**ubiquitinyl hydrolase 1 (USP9Y) in Gallus gallus [E1BWJ5]**

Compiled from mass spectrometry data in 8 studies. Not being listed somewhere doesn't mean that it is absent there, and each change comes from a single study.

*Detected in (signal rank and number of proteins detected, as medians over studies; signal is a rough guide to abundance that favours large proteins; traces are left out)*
  bursa of Fabricius (Gallus gallus with Reticuloendotheliosis virus)  #120 of 5600 (1 study)
  midbrain  #820 of 5800 (1 study)
  DT40 cells  #740 of 4100 (1 study)
  brain  #980 of 6300 (1 study)
  embryonic fibroblasts  #650 of 2300 (1 study)
  breast muscle  #830 of 1300 (1 study)
  chondrogenic micromass culture  #1900 of 5900 (1 study)
  liver  #2400 of 5300 (1 study)